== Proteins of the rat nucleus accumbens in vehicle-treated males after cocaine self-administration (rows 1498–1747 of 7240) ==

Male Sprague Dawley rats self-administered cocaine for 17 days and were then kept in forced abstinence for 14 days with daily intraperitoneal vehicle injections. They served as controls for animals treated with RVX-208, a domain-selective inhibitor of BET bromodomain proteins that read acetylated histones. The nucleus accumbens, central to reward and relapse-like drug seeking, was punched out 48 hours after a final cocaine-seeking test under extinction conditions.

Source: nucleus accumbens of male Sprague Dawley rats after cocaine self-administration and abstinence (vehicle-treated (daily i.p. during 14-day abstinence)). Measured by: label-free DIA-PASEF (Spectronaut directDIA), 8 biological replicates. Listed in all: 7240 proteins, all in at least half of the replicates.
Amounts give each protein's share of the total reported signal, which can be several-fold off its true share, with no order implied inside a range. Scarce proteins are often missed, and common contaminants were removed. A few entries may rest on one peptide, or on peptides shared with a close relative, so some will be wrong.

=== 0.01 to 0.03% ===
  A1i3, Alpha-1-inhibitor 3 [P14046]
  AABR07034438.1, UBX domain protein 7 [M0R9B9]
  AABR07051831.1, Voltage-dependent anion-selective channel protein 2 [A0A8I5ZYN2]
  Acads, Short-chain specific acyl-CoA dehydrogenase, mitochondrial [P15651]
  Acan, Aggrecan core protein [D4A7Y1]
  Acsbg1, Long-chain-fatty-acid--CoA ligase ACSBG1 [Q924N5]
  Adprs, ADP-ribosylhydrolase ARH3 [B0K017]
  Adrm1, Proteasomal ubiquitin receptor ADRM1 [Q9JMB5]
  Agap1, ArfGAP with GTPase domain, ankyrin repeat and PH domain 1 [A0A0G2K847]
  Ahsg, Alpha-2-HS-glycoprotein [P24090]
  Aldh7a1, Alpha-aminoadipic semialdehyde dehydrogenase [Q64057]
  Ank2, Ankyrin 2 [A0A0G2KAS9]
  Ankrd34a, Ankyrin repeat domain-containing protein 34A [Q5BJT1]
  Anxa2, Annexin A2 [Q07936]
  Ap1g1, AP-1 complex subunit gamma [A0A8I5Y697]
  Ap3b1, AP-3 complex subunit beta [D3ZIF5]
  App, Amyloid-beta precursor protein [P08592]
  Arf5, ADP-ribosylation factor 5 [P84083]
  Arrb1, Beta-arrestin-1 [P29066]
  Asap1, ArfGAP with SH3 domain, ankyrin repeat and PH domain 1 [A0A8I6GFT7]
  Atp13a1, Endoplasmic reticulum transmembrane helix translocase [G3V7I3]
  Atp5if1, ATPase inhibitor, mitochondrial [Q03344]
  Bcl2l13, Bcl2-like 13 [A0A8I6ABQ2]
  Bles03, UPF0696 protein C11orf68 homolog [Q566Q8]
  Braf, non-specific serine/threonine protein kinase [A0A8I6ATH0]
  Brsk2, BR serine/threonine kinase 2 [A0A8I5ZQ20]
  Ca1, Carbonic anhydrase 1 [B0BNN3]
  Cacna2d3, Calcium voltage-gated channel auxiliary subunit alpha2delta 3 [A0A8I6G6W1]
  Cacng2, Voltage-dependent calcium channel gamma-2 subunit [Q71RJ2]
  Capn2, Calpain-2 catalytic subunit [Q07009]
  Cav1, Caveolin-1 [P41350]
  Cd82, CD82 antigen [O70352]
  Cd99l2, CD99 antigen-like protein 2 [Q8R1R5]
  Cdh11, Cadherin 11 [F1MAH6]
  Cdh13, Cadherin 13 [Q8R490]
  Cdh8, Cadherin-8 [O54800]
  Chga, Chromogranin-A [P10354]
  Clip1, CAP-Gly domain-containing linker protein 1 [Q9JK25]
  Clu, Clusterin [P05371]
  Coro1c, Coronin [A0A8I6ANC4]
  Cox7a2, Cytochrome c oxidase subunit 7A2, mitochondrial [P35171]
  Cst3, Cystatin-C [P14841]
  Ctnna2, Catenin alpha-2 [D4A6H8]
  Cul2, Cullin 2 [A0A8I6G8I6]
  Cyria, CYFIP-related Rac1 interactor A [A6HAQ2]
  Cyth2, Cytohesin-2 [P63035]
  Dab2ip, Disabled homolog 2-interacting protein [Q6P730]
  Dag1, Dystroglycan 1 [F1M8K0]
  Dclk1, non-specific serine/threonine protein kinase [A0A8I5ZWQ8]
  Dctn1, Dynactin subunit 1 [A0A0G2K428]
  Denr, Density-regulated protein [D3ZU54]
  Dhx15, RNA helicase [D3ZD97]
  Diras1, DIRAS family GTPase 1 [D4A304]
  Dnajc11, DnaJ (Hsp40) homolog, subfamily C, member 11 [A6IUF7]
  Dync1i1, Dynein cytoplasmic 1 intermediate chain 1 [A0A8I6AKL2]
  Dynlt3, Dynein light chain Tctex-type 3 [F7FAB7]
  Eif3l, Eukaryotic translation initiation factor 3 subunit L [A0A8I5ZLD0]
  Eif4g1, Eukaryotic translation initiation factor 4 gamma 1 [D3ZU13]
  Eif5, Eukaryotic translation initiation factor 5 [Q07205]
  Epdr1, Mammalian ependymin-related protein 1 [Q5XII0]
  Eps15l1, Epidermal growth factor receptor pathway substrate 15-like 1 [A0A8I6A726]
  Erh, Enhancer of rudimentary homolog [B2RYQ5]
  Erlin2, Erlin-2 [B5DEH2]
  Ewsr1, EWS RNA-binding protein 1 [A0A0G2K850]
  Fau, Small ribosomal subunit protein eS30 [P62864]
  Fbxo11, F-box only protein 11 [Q7TSL3]
  Fbxo2, F-box protein 2 [A0A8I6A9Y7]
  Fgf12, Fibroblast growth factor 12 [P61150]
  Flot1, Flotillin-1 [Q9Z1E1]
  Fnbp1, Formin-binding protein 1 [Q8R511]
  Fubp3, Far upstream element binding protein 3 [G3V829]
  Gaa, Lysosomal alpha-glucosidase [Q6P7A9]
  Gatc, Glutamyl-tRNA(Gln) amidotransferase subunit C, mitochondrial [D3ZY68]
  Gmpr2, GMP reductase [Q5FVP6]
  Golgb1, Golgin B1 [A0A0G2JWG6]
  Gpc6, Glypican 6 [A0A096MJY1]
  Gpt2, alanine transaminase [A0A8I6GJ17]
  Grm3, Metabotropic glutamate receptor 3 [P31422]
  Gsk3a, Glycogen synthase kinase-3 alpha [P18265]
  Gspt2, G1 to S phase transition 2 [A0A096MJE3]
  Gstt3, glutathione transferase [A0A8I5ZLR0]
  Hadhb, Trifunctional enzyme subunit beta, mitochondrial [Q60587]
  Hbe1, Globin b1 [O88752]
  Hdac6, Histone deacetylase 6 [D3ZVD8]
  Hdhd2, Haloacid dehalogenase-like hydrolase domain-containing protein 2 [Q6AYR6]
  Hibch, 3-hydroxyisobutyryl-CoA hydrolase, mitochondrial [Q5XIE6]
  Hist3h2ba, Histone H2B [D3ZNZ9]
  Hmgn2, Non-histone chromosomal protein HMG-17 [A0A0G2K9F6]
  Hsd17b11, Estradiol 17-beta-dehydrogenase 11 [Q6AYS8]
  Hsd17b12, Very-long-chain 3-oxoacyl-CoA reductase [Q6P7R8]
  Hsdl2, Hydroxysteroid dehydrogenase-like protein 2 [Q4V8F9]
  Hspg2, Heparan sulfate proteoglycan 2 [A0A8I6A2S5]
  Htra2, HtrA serine peptidase 2 [B0BNB9]
  Iah1, Isoamyl acetate-hydrolyzing esterase 1 homolog [Q711G3]
  Ilf2, Interleukin enhancer binding factor 2 [B2RZC6]
  Ipo4, Importin 4 [D4A2D7]
  Iscu, Iron-sulfur cluster assembly enzyme [B2RZ79]
  Itga6, Integrin subunit alpha 6 [A0A8I6AJE9]
  Itih3, Inter-alpha-trypsin inhibitor heavy chain H3 [Q63416]
  Itpka, Inositol-trisphosphate 3-kinase A [P17105]
  Jmy, Junction mediating and regulatory protein, p53 cofactor [A0A8I6A624]
  Kalrn, Kalirin [P97924]
  Kgd4, Mitochondrial ribosomal protein S36 [A0A8I5ZV77]
  Kif2a, Kinesin-like protein [F1M8L1]
  Kng2, Kininogen 2 [A0A8I6AXR2]
  Kpna3, Importin subunit alpha [A0A8I5ZWC6]
  Lama4, Laminin subunit alpha 4 [F1LTF8]
  Lhpp, Phospholysine phosphohistidine inorganic pyrophosphate phosphatase [Q5I0D5]
  Limch1, LIM and calponin homology domains 1 [A0A8I5XVC5]
  Lmnb1, Lamin B1 [G3V7U4]
  Lnpk, Endoplasmic reticulum junction formation protein lunapark [A0A8I6AVM8]
  Lpin2, phosphatidate phosphatase [A0A8I6AH46]
  Lynx1, Ly-6/neurotoxin-like protein 1 [D4A6F2]
  Lypla2, Acyl-protein thioesterase 2 [Q9QYL8]
  Maip1, m-AAA protease-interacting protein 1, mitochondrial [Q6AY04]
  Map1lc3a, Microtubule-associated protein 1 light chain 3 alpha [Q6XVN8]
  Map4k3, Mitogen-activated protein kinase kinase kinase kinase 3 [Q924I2]
  Map4k4, non-specific serine/threonine protein kinase [A0A0G2K7W4]
  Mcts1, Malignant T-cell-amplified sequence 1 [Q4G009]
  Mff, Mitochondrial fission factor [A0A0G2K8F3]
  Mt-nd4, NADH-ubiquinone oxidoreductase chain 4 [P05508]
  Mtch1, Mitochondrial carrier 1 [A0A1W2Q6G8]
  Mtch2, Mitochondrial carrier 2 [A0A0G2K459]
  Mthfd1l, formate--tetrahydrofolate ligase [B2GUZ3]
  Mvd, Diphosphomevalonate decarboxylase [Q62967]
  Myadm, Myeloid-associated differentiation marker [Q6VBQ5]
  Myl3, Myosin light chain 3 [P16409]
  Myo6, Unconventional myosin-VI [A0A8I5ZWC2]
  Nap1l4, Nucleosome assembly protein 1-like 4 [Q5U2Z3]
  Ncs1, Neuronal calcium sensor 1 [P62168]
  Ndrg1, Protein NDRG1 [Q6JE36]
  Nebl, Lasp-2 [A6JM82]
  Niban2, Protein Niban 2 [B4F7E8]
  Nlgn1, Neuroligin-1 [Q62765]
  Nqo2, Ribosyldihydronicotinamide dehydrogenase [quinone] [Q6AY80]
  Nrbp1, Nuclear receptor binding protein 1 [A0A8I5ZTU0]
  Nrgn, Neurogranin [Q04940]
  Nrxn1, Neurexin-1 [A0A0U1RRR4]
  Nucb1, Nucleobindin-1 [Q63083]
  Ociad2, OCIA domain containing 2 [A0A8I5YCD2]
  Ogt, UDP-N-acetylglucosamine--peptide N-acetylglucosaminyltransferase 110 kDa subunit [P56558]
  P4hb, Protein disulfide-isomerase [P04785]
  Pak1, Serine/threonine-protein kinase PAK 1 [P35465]
  Pals2, Protein associated with LIN7 2, MAGUK p55 family member [A0A8I6GMH8]
  Pam16, Presequence translocase associated motor 16 [A0A8I5ZMD9]
  Pdap1, 28 kDa heat- and acid-stable phosphoprotein [Q62785]
  Pdcd10, Programmed cell death protein 10 [Q6NX65]
  Pdk2, [Pyruvate dehydrogenase (acetyl-transferring)] kinase isozyme 2, mitochondrial [Q64536]
  Pdk3, Protein-serine/threonine kinase [A6IPZ9]
  Pgm2, Phosphoglucomutase 2 [F7FLB2]
  Pgm2l1, Phosphoglucomutase 2-like 1 [D3Z955]
  Pgp, Glycerol-3-phosphate phosphatase [D3ZDK7]
  Pip4k2a, Phosphatidylinositol 5-phosphate 4-kinase type-2 alpha [Q9R0I8]
  Plcd3, Phosphoinositide phospholipase C [A0A8I6AGE0]
  Plcl1, Inactive phospholipase C-like protein 1 [Q62688]
  Plpbp, Pyridoxal phosphate homeostasis protein [A0A8I5YBG7]
  Plpp3, Phosphatidic acid phosphatase type 2B [A6JRU2]
  Pnn, Pinin [A0A8I6AKS0]
  Ppa1, Inorganic pyrophosphatase [A0A8I6GJY5]
  Ppfia3, PTPRF interacting protein alpha 3 [F1LSE6]
  Ppfia4, PTPRF interacting protein alpha 4 [A0A8I5ZQL8]
  Ppm1e, Protein phosphatase 1E [Q80Z30]
  Ppm1h, Protein phosphatase 1H [Q5M821]
  Ppp1r13b, Protein phosphatase 1, regulatory subunit 13B [A0A0G2KB61]
  Ppp1r14a, Protein phosphatase 1 regulatory subunit 14A [Q99MC0]
  Ppp2r5e, Serine/threonine-protein phosphatase 2A 56 kDa regulatory subunit [A0A8I5ZMG6]
  Ppp5c, Serine/threonine-protein phosphatase 5 [P53042]
  Prkar1a, cAMP-dependent protein kinase type I-alpha regulatory subunit [P09456]
  Prpf19, Pre-mRNA-processing factor 19 [Q9JMJ4]
  Prxl2a, Peroxiredoxin-like 2A [Q6AXX6]
  Psd, Pleckstrin and Sec7 domain containing [G3V8J5]
  Psmd11, 26S proteasome non-ATPase regulatory subunit 11 [F1LMZ8]
  Psmd4, 26S proteasome non-ATPase regulatory subunit 4 [A6K2U1]
  Ptpa, Serine/threonine-protein phosphatase 2A activator [F7FF51]
  Ptpn11, Tyrosine-protein phosphatase non-receptor type 11 [P41499]
  Ptpn9, Tyrosine-protein phosphatase non-receptor type 9 [Q641Z2]
  Ptprs, Receptor-type tyrosine-protein phosphatase S [Q64605]
  Rab1b, Ras-related protein Rab-1B [P10536]
  Rab21, Ras-related protein Rab-21 [Q6AXT5]
  Rab5c, small monomeric GTPase [B0BNK1]
  Rabep1, Rab GTPase-binding effector protein 1 [O35550]
  Rabgap1, RAB GTPase activating protein 1 [A0A8I5Y2G5]
  Ranbp2, RAN binding protein 2 [A0A8I5YC36]
  Rbck1, RanBP-type and C3HC4-type zinc finger-containing protein 1 [Q62921]
  Rcn2, Reticulocalbin-2 [Q62703]
  Riok3, Serine/threonine-protein kinase RIO3 [D3ZND9]
  Rogdi, Protein rogdi homolog [Q4V7D2]
  Rpl10a, Large ribosomal subunit protein uL1 [P62907]
  Rpl12, Large ribosomal subunit protein uL11 [P23358]
  Rpl17, Large ribosomal subunit protein uL22 [P24049]
  Rpl22, Large ribosomal subunit protein eL22 [A0A8I5ZZF1]
  Rpl26, Large ribosomal subunit protein uL24 [G3V6I9]
  Rpl27a, Large ribosomal subunit protein uL15 [P18445]
  Rpl30, Large ribosomal subunit protein eL30 [P62890]
  Rpl36a, Large ribosomal subunit protein eL42 [P83883]
  Rps27, Small ribosomal subunit protein eS27 [Q71TY3]
  Ryr2, Ryanodine receptor 2 [B0LPN4]
  Sarnp, SAP domain-containing ribonucleoprotein [Q498U4]
  Sars2, serine--tRNA ligase [D3ZM09]
  Sec14l2, SEC14-like lipid binding 2 [F7F3C3]
  Sec23a, Protein transport protein SEC23 [A0A0G2JZM2]
  Sec24c, SEC24 homolog C, COPII coat complex component [A0A0G2JZF0]
  Serpinb6a, Serpin B6 [A6J7I2]
  Sfn, Stratifin [G3V9A3]
  Sgsm1, Small G protein signaling modulator 1 [A0A8I6A6E1]
  Sh3gl1, Endophilin-A2 [O35964]
  Skp1, S-phase kinase-associated protein 1 [Q6PEC4]
  Slc22a23, Solute carrier family 22 member 23 [Q9QZG1]
  Slc25a1, Tricarboxylate transport protein, mitochondrial [P32089]
  Slc25a10, Mitochondrial dicarboxylate carrier [O89035]
  Slc25a17, Solute carrier family 25 member 17 [A0A8L2UK94]
  Slc26a3, Chloride anion exchanger [Q924C9]
  Slc6a3, Sodium-dependent dopamine transporter [P23977]
  Snph, Syntaphilin [A0A8I5ZUF6]
  Snrnp200, U5 small nuclear ribonucleoprotein 200 kDa helicase [M3ZCQ2]
  Snx5, Sorting nexin-5 [B1H267]
  Ssr4, Translocon-associated protein subunit delta [Q07984]
  Stat1, Signal transducer and activator of transcription [F1M9D6]
  Stk24, Serine/threonine-protein kinase 24 [B0LT89]
  Stx12, Syntaxin-12 [G3V7P1]
  Stxbp5, Syntaxin-binding protein 5 [Q9WU70]
  Sypl1, Synaptophysin-like 1 [Q66H18]
  Syt2, Synaptotagmin-2 [P29101]
  Tfam, Transcription factor A, mitochondrial [Q91ZW1]
  Tjp1, Tight junction protein ZO-1 [A0A0G2K2P5]
  Tk2, Thymidine kinase 2 [D3ZGQ2]
  Tma7, Translation machinery associated 7 homolog [F1M6L8]
  Tmem35a, Novel acetylcholine receptor chaperone [Q6JAM9]
  Tmem63b, Transmembrane protein 63B [A0A8I5ZKC7]
  Tpm4, Tropomyosin alpha-4 chain [P09495]
  Tpmt, Thiopurine S-methyltransferase [Q9Z0T0]
  Tppp3, Tubulin polymerization-promoting protein family member 3 [Q5PPN5]
  Trappc10, Trafficking protein particle complex subunit 10 [F1MAQ4]
  Triqk, Triple QxxK/R motif-containing protein [Q5EB66]
  Trpv2, Transient receptor potential cation channel subfamily V member 2 [Q9WUD2]
  Tsfm, Elongation factor Ts, mitochondrial [Q9QYU2]
  Tsg101, Tumor susceptibility gene 101 protein [Q6IRE4]
  Tsn, Translin [A0A8J8YNL9]
  Tspan7, Tetraspanin [B0BNE7]
  Ttc7b, Tetratricopeptide repeat domain 7B [A0A0G2JXJ6]
  Ube3c, HECT-type E3 ubiquitin transferase [A0A1B0GWW0]
  Ubr1, E3 ubiquitin-protein ligase [A0A8I5ZZN6]
  Uckl1, Uridine-cytidine kinase [A0A8I6GA89]
  Vps26a, Vacuolar protein sorting-associated protein 26A [Q6AY86]
  Vps26b, VPS26 retromer complex component B [B1WBS4]
  Vta1, Vesicle trafficking 1 [A0A8I6A5Y0]
  Vti1b, Vesicle transport through interaction with t-SNAREs homolog 1B [P58200]
  Wdr7, WD repeat-containing protein 7 [Q9ERH3]
  Xpnpep1, X-prolyl aminopeptidase 1 [A0A0G2JV31]
  Zbed5, Coiled-coil-helix-coiled-coil-helix domain containing protein 2-like 2 [D3ZTR5]